Title: PPIB, Peptidyl-prolyl cis-trans isomerase B in Bos taurus

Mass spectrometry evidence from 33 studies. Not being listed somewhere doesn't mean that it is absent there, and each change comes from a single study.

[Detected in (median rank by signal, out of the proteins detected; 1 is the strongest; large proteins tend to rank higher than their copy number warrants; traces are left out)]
• myoblasts — rank 16 of 4800 (1 study)
• granulosa cells — rank 37 of 4100 (1 study)
• testis — rank 39 of 4400 (1 study)
• cumulus cells — rank 34 of 2100 (1 study)
• soft palate epithelial cells (Bos taurus with Foot-and-mouth disease virus) — rank 39 of 2400 (1 study)
• anterior pituitary — rank 120 of 3800 (1 study)
• endometrial epithelial cells — rank 83 of 1700 (1 study)
• MDBK cells (Bos taurus with Caprine alphaherpesvirus 1) — rank 140 of 3100 (1 study)
• MDBK cells — rank 140 of 3100 (1 study)
• arcuate nucleus — rank 240 of 4300 (1 study)
• liver — rank 120 of 720 (1 study)
• corpus luteum — rank 190 of 1700 (1 study)
• kidney — rank 370 of 5200 (1 study)
• rumen epithelium — rank 300 of 3000 (1 study)
• submandibular gland — rank 330 of 3100 (1 study)
• milk somatic cells — rank 240 of 1500 (1 study)
• rumen wall — rank 140 of 560 (1 study)
• milk (Bos mutus with Bos taurus) — rank 130 of 410 (1 study)
• milk — rank 180 of 410 (2 studies, 160 to 190)
• blastocyst — rank 400 of 2200 (2 studies, 300 to 510)
• 4-6 cell embryo — rank 360 of 1600 (1 study)
• embryo — rank 390 of 1700 (1 study)
• cottage cheese (microbial community with Bos taurus) — rank 260 of 700 (1 study)
• 8-12 cell embryo — rank 410 of 1600 (1 study)
• oocytes — rank 290 of 700 (2 studies, 230 to 340)
• Brie cheese (microbial community with Bos taurus) — rank 440 of 1400 (1 study)
• sperm — rank 530 of 1700 (3 studies, 290 to 1200)
• blood serum — rank 270 of 400 (1 study)
• yogurt (microbial community with Bos taurus) — rank 380 of 580 (1 study)
• cerebral cortex — rank 560 of 1200 (1 study)

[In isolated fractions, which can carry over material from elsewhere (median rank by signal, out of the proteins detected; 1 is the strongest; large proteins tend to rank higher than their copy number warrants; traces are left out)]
• oviduct, decellularized extracellular matrix — rank 78 of 2500 (1 study)
• ovarian medulla, decellularized extracellular matrix — rank 77 of 2200 (1 study)
• ovarian cortex, decellularized extracellular matrix — rank 73 of 1900 (1 study)
• articular cartilage, culture medium — rank 37 of 470 (1 study)
• endometrium, decellularized extracellular matrix — rank 78 of 1900 (1 study)
• seminal plasma, extracellular vesicles — rank 79 of 1800 (1 study)
• bone, guanidine HCl extract — rank 82 of 620 (1 study)
• rod outer segments, membranes — rank 250 of 2900 (1 study)
• bone, hydroxylamine extract — rank 100 of 410 (1 study)
• heart, mitochondria — rank 510 of 3500 (1 study)

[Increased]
• culture medium of knee articular cartilage explants from 1-2-week-old calves; dexamethasone vs none, both with injury plus cytokines: 1.6-fold (n=3)

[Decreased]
• culture medium of knee articular cartilage explants from 1-2-week-old calves; TNFα/IL-6/sIL-6R cytokines vs untreated: 2-fold (n=3)
• corpus luteum of German Fleckvieh dairy cows; pregnancy month >7 vs month 1-2: 2-fold (n=8)
• pools of 4 in vivo-developed embryos from Holstein donor cows; blastocyst vs 8-12 cell stage: 3.8-fold (n=4)

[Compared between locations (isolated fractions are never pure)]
• soluble fraction of lens cortex fiber cells from bovine lenses; outer cortex region 1 vs outer cortex region 2: 2.2-fold higher (n=4)